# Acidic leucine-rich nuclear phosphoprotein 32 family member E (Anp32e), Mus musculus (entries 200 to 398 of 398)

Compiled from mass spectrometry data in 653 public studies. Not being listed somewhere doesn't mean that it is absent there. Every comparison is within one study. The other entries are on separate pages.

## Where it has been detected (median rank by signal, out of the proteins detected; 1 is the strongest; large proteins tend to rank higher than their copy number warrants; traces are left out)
- suprachiasmatic nucleus: no. 950 of 1500 (1 study)
- LLC cells: no. 1800 of 5500 (1 study)
- lung tumor: no. 1700 of 5000 (2 studies, 700 to 2800)
- primary hepatocytes: no. 1700 of 4900 (2 studies, 1000 to 2400)
- ileum: no. 1900 of 6100 (1 study)
- C2C12 myotubes: no. 1500 of 3700 (4 studies, 690 to 2200)
- ear dermis: no. 1100 of 2000 (1 study)
- subcutaneous white adipose tissue: no. 2000 of 6100 (3 studies, 640 to 2800)
- brown adipose tissue: no. 1900 of 5300 (7 studies, 1200 to 3100)
- glomerular endothelial cells: no. 1600 of 4000 (1 study)
- bone marrow-derived dendritic cells (Mus musculus with Murine coronavirus): no. 1300 of 2600 (1 study)
- muscle: no. 1500 of 3500 (2 studies, 1200 to 1900)
- EpH4 cells: no. 1100 of 1800 (1 study)
- MEF cells: no. 1900 of 5100 (1 study)
- lung neutrophils: no. 1700 of 4000 (2 studies, 1500 to 1800)
- kidney (Mus musculus with Mouse kidney parvovirus): no. 1200 of 2100 (1 study)
- fibroblasts: no. 2100 of 6400 (2 studies, 1000 to 3200)
- submandibular gland: no. 1700 of 3900 (1 study)
- colon crypt stem cells: no. 1100 of 1600 (1 study)
- pancreas: no. 2200 of 7000 (3 studies, 1300 to 3000)
- brain: no. 2000 of 5600 (33 studies, middle half 1500 to 2600)
- bone marrow neutrophils: no. 1700 of 4000 (3 studies, 1000 to 2000)
- distal colon: no. 2100 of 6000 (1 study)
- kidney: no. 2000 of 5100 (21 studies, middle half 1400 to 2500)
- pericytes: no. 2000 of 5000 (1 study)
- brainstem: no. 2000 of 5000 (2 studies, 1600 to 2300)
- heart: no. 1800 of 4300 (24 studies, middle half 1500 to 2200)
- cecum: no. 1800 of 4200 (1 study)
- hepatocytes: no. 2200 of 5800 (4 studies, 780 to 4300)
- prefrontal cortex: no. 2300 of 6200 (3 studies, 2100 to 2600)
- podocytes: no. 2100 of 5500 (2 studies, 1200 to 3000)
- KP-1 cells: no. 1800 of 3600 (1 study)
- gastrocnemius muscle: no. 1800 of 3800 (4 studies, 960 to 2100)
- aortic root: no. 1400 of 2400 (1 study)
- bone marrow-derived macrophages (Mus musculus with Mycobacterium avium): no. 1400 of 2100 (1 study)
- liver endothelial cells: no. 1900 of 4100 (1 study)
- spinal cord: no. 1700 of 3500 (3 studies, 1500 to 2800)
- motor cortex: no. 1300 of 2100 (1 study)
- kidney glomerulus: no. 2800 of 8800 (1 study)
- back skin dermis: no. 1300 of 1900 (1 study)
- proximal colon: no. 2300 of 5900 (1 study)
- aorta: no. 1700 of 3200 (4 studies, 620 to 2600)
- peritoneal exudate cells: no. 2100 of 4700 (1 study)
- medial prefrontal cortex: no. 1500 of 2400 (1 study)
- reprogrammed hepatocytes: no. 1900 of 3800 (1 study)
- primary neurons: no. 3000 of 9200 (1 study)
- reticulocytes: no. 1600 of 2700 (1 study)
- heart left ventricle: no. 1900 of 3500 (4 studies, 960 to 2400)
- hypothalamus: no. 2500 of 6300 (5 studies, 1100 to 3600)
- skin fibroblasts: no. 2300 of 5400 (1 study)
- subcutaneous adipose tissue: no. 3000 of 8700 (1 study)
- liver: no. 2300 of 5400 (48 studies, middle half 1900 to 3200)
- colon epithelial cells: no. 2500 of 5800 (4 studies, 910 to 4300)
- E0771 cells: no. 2500 of 6000 (1 study)
- intestinal epithelial cells: no. 2800 of 7300 (1 study)
- Paneth cells: no. 2200 of 4600 (1 study)
- peritoneal mast cells: no. 2300 of 4700 (1 study)
- hippocampus: no. 2400 of 5300 (23 studies, middle half 2100 to 2900)
- visceral adipose tissue: no. 2600 of 6300 (2 studies, 1900 to 3300)
- left atrium: no. 2400 of 5300 (2 studies, 2200 to 2700)
- small intestine epithelium: no. 2200 of 4200 (2 studies, 1700 to 2600)
- nucleus accumbens: no. 2500 of 5400 (1 study)
- heart infarct border zone: no. 1800 of 2900 (1 study)
- activated CD4+ T cells: no. 2300 of 4600 (2 studies, 2200 to 2300)
- cortex: no. 2300 of 4600 (2 studies, 1000 to 3600)
- quadriceps muscle: no. 2300 of 4700 (2 studies, 2200 to 2400)
- alveolar macrophages: no. 2200 of 4000 (1 study)
- right ventricle: no. 2500 of 5000 (2 studies, 2200 to 2700)
- circle of Willis: no. 2200 of 4000 (1 study)
- cerebrospinal fluid: no. 1800 of 2800 (1 study)
- right atrium: no. 2600 of 5500 (2 studies, 2400 to 2700)
- adipose tissue: no. 2800 of 6500 (1 study)
- Hoxb8-FL cells: no. 1800 of 2600 (1 study)
- oocytes and preimplantation embryos: no. 1800 of 2600 (1 study)
- left ventricle: no. 2500 of 4900 (4 studies, 2300 to 2900)
- striatum: no. 2800 of 5700 (7 studies, 1200 to 5200)
- cortico-hippocampal neurons: no. 2300 of 3800 (1 study)
- 8-cell embryo: no. 2400 of 3900 (2 studies, 1400 to 3300)
- colon epithelium (Mus musculus with Citrobacter rodentium): no. 3000 of 6300 (1 study)
- liver-recruited macrophages: no. 2600 of 4600 (1 study)
- corpus callosum: no. 2700 of 5100 (2 studies, 2500 to 2900)
- blood basophils: no. 2400 of 3700 (1 study)
- cardiomyocytes: no. 3000 of 5800 (2 studies, 2900 to 3000)
- alveolar type 2 cells: no. 2500 of 3700 (1 study)
- round spermatids: no. 3100 of 6100 (2 studies, 3000 to 3300)
- C2C12 cells: no. 3500 of 7200 (1 study)
- Paneth cells (Mus musculus with Salmonella enterica): no. 2800 of 4600 (1 study)
- liver sinusoidal endothelial cells: no. 3500 of 6500 (1 study)
- thalamus: no. 4100 of 8800 (1 study)
- pancreatic cancer organoids: no. 3200 of 5100 (1 study)

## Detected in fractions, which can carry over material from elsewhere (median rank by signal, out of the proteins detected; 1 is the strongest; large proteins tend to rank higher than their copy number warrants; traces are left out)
- retina outer nuclear layer, outer nuclear layer: no. 42 of 3200 (1 study)
- MIN6 cells, extracellular vesicles: no. 70 of 1100 (1 study)
- retina photoreceptor segments, photoreceptor segments: no. 140 of 3000 (1 study)
- bone marrow, cytoplasm: no. 250 of 7300 (1 study)
- embryonic stem cells, chromatin: no. 380 of 3400 (4 studies, 100 to 800)
- iKras PDAC cells, RNA-bound proteins (OOPS interface): no. 330 of 2200 (1 study)
- frontal cortex, synaptosomes: no. 390 of 3000 (1 study)
- lung, nuclear extract: no. 630 of 7400 (1 study)
- brain microvessels, microvascular fragments: no. 710 of 9100 (1 study)
- kidney, nuclear extract: no. 670 of 7200 (1 study)
- early differentiated embryonic stem cells, chromatin: no. 630 of 4200 (1 study)
- embryonic stem cells, nucleus: no. 780 of 5400 (2 studies, 460 to 1100)
- mesothelial cells, cytosol: no. 700 of 4200 (1 study)
- cerebral cortex, cytosol: no. 1000 of 8200 (1 study)
- cancer-associated fibroblasts, culture medium: no. 660 of 3400 (1 study)
- embryonic stem cells, cytosol: no. 650 of 3300 (1 study)
- epiblast stem cells, chromatin: no. 720 of 4000 (1 study)
- induced regulatory T cells, cell surface: no. 580 of 2400 (1 study)
- cortical neuron soma, soma: no. 940 of 5800 (1 study)
- bone marrow, membranes: no. 1100 of 8500 (1 study)
- brain, pericentric heterochromatin: no. 680 of 2800 (1 study)
- cortical cultures, culture medium (Mus musculus with Human alphaherpesvirus 1): no. 660 of 2600 (1 study)
- retina, membranes: no. 870 of 4200 (1 study)
- bone marrow neutrophils, neutrophil extracellular traps: no. 960 of 4600 (1 study)
- brain, nucleus: no. 780 of 3100 (1 study)
- pancreas, soluble fraction: no. 1000 of 4000 (1 study)
- liver, nuclear extract: no. 1300 of 6500 (1 study)
- T-cell blasts, exosomes: no. 980 of 3500 (1 study)
- hippocampus, cytosol: no. 1600 of 7800 (1 study)
- bone marrow neutrophils, neutrophil extracellular traps (Mus musculus with SFTS virus): no. 1200 of 4200 (1 study)
- C2C12 cells, cytoplasm: no. 2000 of 6900 (1 study)

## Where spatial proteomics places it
- cytosol: RAW264.7 cells

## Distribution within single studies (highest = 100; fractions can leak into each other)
- thymus 100, spleen 26, lung 6
- blastocyst 100, morula 54, 8-cell embryo 45, 4-cell embryo 36, down to late 1-cell embryo 14
- BV-2 cells 100, microglia 94, cultured microglia 29
- bone marrow 100, small intestine 86, spleen 66, large intestine 41, down to heart 20
- paw skin 100, dorsal root ganglion 67, sciatic nerve 62, dorsal spinal cord 41
- fractions of neural stem cells: cytosol 100, whole 50, nucleus 5
- cerebellum 100, olfactory bulb 99, frontal cortex 54, septum 53, down to hippocampus 42
- fractions of 4T1 cells: small extracellular vesicles 100, large extracellular vesicles 57, blebbisomes 34, 2800 g pellet 22, down to motile vesicles 4

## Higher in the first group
- blastocyst vs full-grown oocyte [blastocysts from C57BL/6J female x PWK/PhJ male mice, cultured in vitro from 8-cell embryos vs full-grown oocytes of C57BL/6J female mice]: quantified only in Blastocyst (n=2)
- neonatal vs normal-hearing adult [cochleae of male BALB/c mice vs cochleae of adult male BALB/c mice]: 4.8-fold (n=3)
- EGF + bFGF vs bFGF alone (10-day culture) [astrocytes cultured from postnatal cerebral cortex of C57BL/6J mice]: 1.5-fold (n=4)
- day 3 vs day 0 of reprogramming, wild-type [mouse embryonic fibroblasts and early iPSC colonies during reprogramming with Yamanaka factors]: 2.6-fold (n=3)
- day 3 vs day 0 of reprogramming, CYLD-deficient [mouse embryonic fibroblasts and early iPSC colonies during reprogramming with Yamanaka factors]: 1.7-fold (n=3)
- 120 h vs 0 h [mouse embryonic stem cell-derived gastruloids]: 2-fold (n=3)
- Kras G12D induction (doxycycline 24 h) vs uninduced [RNA-crosslinked protein interface fraction (OOPS) of mouse iKras pancreatic ductal adenocarcinoma cells]: 1.5-fold (n=6)
- LPS (6 h) vs untreated, in MARCKS knockout cells [immortalized mouse macrophages with CRISPR MARCKS knockout]: 1.5-fold (n=3)
- unilateral ureteral obstruction vs sham operation [kidney of adult mice]: 2-fold (n=5)
- 30% caloric restriction vs ad libitum feeding, both with vehicle [kidney of adult male C57Bl6 mice]: 1.7-fold (n=5)
- chronic hypoxia added to high-fat diet and L-NAME vs high-fat diet and L-NAME alone [left ventricle of adult mice]: 1.8-fold (n=5)
- HCC recurrence vs no recurrence [distant normal liver tissue of mice with hepatocellular carcinoma]: 2.3-fold (n=7)
- IL-4 vs untreated [cultured primary mouse mast cells]: 2.3-fold (n=4)
- IgE and IL-4 vs untreated [cultured primary mouse mast cells]: 2.2-fold (n=4)
- IL-4 and IL-33 vs untreated [cultured primary mouse mast cells]: 1.5-fold (n=4)
- Erk1 R84S vs wild-type Erk1, day 3 [NIH3T3 mouse fibroblast stable clones expressing human Erk1]: 1.5-fold (n=3)
- Pkp2 conditional knockout vs control [right ventricle of mice]: 1.7-fold (n=5)
- round spermatids vs late diplotene spermatocytes [sorted male germ cells from mouse testis]: 2.3-fold (n=3)
- spared nerve injury vs sham surgery, 14 days after [sciatic nerve of 4-week-old female mice]: 1.6-fold (n=5)
- spared nerve injury vs sham surgery, 14 days after [sciatic nerve of 4-week-old male mice]: 1.7-fold (n=6)
- Mov10l1 conditional knockout vs littermate control [testes of adult mice]: 1.5-fold (n=5)

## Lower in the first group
- anti-CD40 + IL-4 (40 h) vs naive [B cells purified from lymph nodes of adult C57BL/6 mice]: 1.7-fold (n=3)
- Compound 27 Elovl1 inhibitor (5 days) vs vehicle [cytoplasmic fraction of bone marrow cells from INR leukemic mice co-cultured with bone marrow endothelial cells]: 1.6-fold (n=3)
- 4 weeks vs 1 week of age [brain of C57BL/6J mice]: 1.8-fold (n=9)
- DSS colitis day 80 vs healthy [decellularized extracellular matrix of colon from mice]: 3.1-fold (n=5)
- C. rodentium-attached vs non-attached cells, wild-type infection at 6 dpi [EpCAM+ colonic epithelial cells sorted from distal colon of C57BL/6 mice]: 1.7-fold (n=3)
- Beng50 vs untreated, wild-type cells [cultured mouse cells with wild-type ZNG1]: 1.5-fold (n=4)
- ZNG1 mutant vs wild type, both with Beng50 [cultured mouse cells with mutant ZNG1 vs cultured mouse cells with wild-type ZNG1]: 2.1-fold (n=4)
- CYLD-deficient vs wild-type, day 3 of reprogramming [mouse embryonic fibroblasts and early iPSC colonies during reprogramming with Yamanaka factors]: 1.8-fold (n=3)
- 50 nM rapamycin (40 h) vs DMSO in Ctu1 knockout cells [mouse EPP2 pancreatic cancer cells with doxycycline-induced Cas9]: 1.6-fold (n=5)
- 4 weeks vs 1 week of age [kidney of C57BL/6J mice]: 2-fold (n=10)
- postnatal day 1 vs embryonic day 15.5, wild type [whole lenses of postnatal day 1 C57BL/6J mice vs whole lenses of embryonic day 15.5 C57BL/6J mice]: 1.5-fold (n=3)
- 4 weeks vs 1 week of age [liver of C57BL/6J mice]: 1.9-fold (n=10)
- brigatinib vs DMSO [mouse lung tumor-derived cells expressing Eml4-Alk variant 1]: 5.5-fold (n=4)
- lorlatinib vs DMSO [mouse lung tumor-derived cells expressing Eml4-Alk variant 1]: 4.8-fold (n=4)
- tirapazamine-resistant subline (kept in 5 µM tirapazamine) vs parental line [mouse MH22a hepatoma cells]: 1.4-fold (n=3)
- cycloheximide vs control [mouse NIH/3T3 fibroblasts]: 1.8-fold (n=4)
- beta-cell Vps41 knockout vs floxed control [pancreatic islets of female mice]: 1.8-fold (n=3)
- 24 h 2D culture of primary hepatocytes vs whole liver [primary hepatocytes isolated from liver of adult male C57BL/6NTac mice and 2D-cultured vs liver of adult male C57BL/6NTac mice]: 1.9-fold (n=8)
- LPS (24 h) vs untreated [mouse RAW 264.7 macrophage cells]: 1.5-fold (n=3)
- Ube2h conditional knockout (Vav1-Cre) vs wild type [sorted blood reticulocytes of mice]: 1.4-fold (n=3)
- rd10 retinal degeneration vs wild type [retinas of young adult C57BL/6J mice raised in the dark until P28 then in cyclic light]: 2.1-fold (n=6)
- zygotene vs leptotene spermatocytes [sorted male germ cells from mouse testis]: 1.8-fold (n=3)

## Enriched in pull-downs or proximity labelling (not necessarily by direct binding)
- 10 µM sterculic acid vs vehicle, no LPS [streptavidin pull-downs of biotin-tetrazine clicked proteins from mouse DC2.4 dendritic cells]: 6.3-fold (n=3)
- 10 µM sterculic acid vs vehicle, both after 100 ng/mL LPS for 24 h [streptavidin pull-downs of biotin-tetrazine clicked proteins from mouse DC2.4 dendritic cells]: 8.1-fold (n=3)
- Morc3-3xFLAG pull-down vs untagged control pull-down [anti-FLAG pull-downs from crosslinked chromatin of mouse embryonic stem cells]: quantified only in Morc3-FLAG (n=3)
- wild-type Morc3-3xFLAG rescue pull-down vs untagged control pull-down [anti-FLAG pull-downs from crosslinked chromatin of mouse embryonic stem cells]: quantified only in Morc3 wt rescue (n=3)
- TET1 pull-down from wild-type cells vs Tet1 knockout cells [anti-TET1 ChIP-MS pull-downs from mouse embryonic stem cells grown in serum plus LIF]: quantified only in wild type (n=3)
- APEX2-CCNF biotinylation with biotin-phenol vs without biotin-phenol [streptavidin pull-downs from mouse N2a cells stably expressing myc-APEX2-CCNF]: 2.8-fold (n=3)
- CHD1 antibody pull-down vs IgG control pull-down [anti-CHD1 pull-downs of crosslinked chromatin from mouse prostate adenocarcinoma epithelial cells vs anti-IgG pull-downs of crosslinked chromatin from mouse prostate adenocarcinoma epithelial cells]: 4.9-fold (n=2)

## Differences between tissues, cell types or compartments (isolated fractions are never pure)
- MoVes vs small EVs [extracellular vesicles from mouse 4T1 breast cancer cells]: 24-fold lower (n=3)
- MoVes vs large EVs [extracellular vesicles from mouse 4T1 breast cancer cells]: 18-fold lower (n=3)
- isolated brain endothelial cells vs full brain tissue [Mus musculus]: 1.5-fold higher (n=4)
- cerebellum vs frontal cortex [Mus musculus]: 1.8-fold higher (n=8)
- cTECs vs mTECs [Mus musculus]: 1.7-fold higher (n=3)
- kidney vs liver, ZT4 [Mus musculus nuclear extract]: 2.4-fold higher (n=3)
- kidney vs liver, ZT7 [Mus musculus nuclear extract]: 3.3-fold higher (n=3)
- liver vs brain [Mus musculus]: 1.9-fold lower (n=2)
- lung vs kidney [Mus musculus]: quantified only in lung (n=3)
- lung vs liver, ZT7 [Mus musculus nuclear extract]: 3.8-fold higher (n=3)
- nucleus vs whole cell input [mouse neural stem cells]: 8.8-fold lower (n=4)
- nucleus vs cytosol [mouse neural stem cells]: 17-fold lower (n=4)
- outer nuclear layer vs photoreceptor segments, in control mice [Mus musculus]: 3.1-fold higher (n=6)
- epithelial cell-enriched fraction vs whole jejunum tissue [Mus musculus]: 1.6-fold lower (n=9)
- TIS vs parental cell lysate [Mus musculus T-cell blasts]: 14-fold lower (n=3)
- exosomes vs parental cell lysate [Mus musculus T-cell blasts]: 210-fold lower (n=3)
- TIS vs parental cell lysate [Mus musculus T-cell blasts]: 58-fold lower (n=3)
- exosomes vs parental cell lysate [Mus musculus T-cell blasts]: 2.1-fold lower (n=3)
- thymus vs spleen [Mus musculus]: 3.3-fold higher (n=3)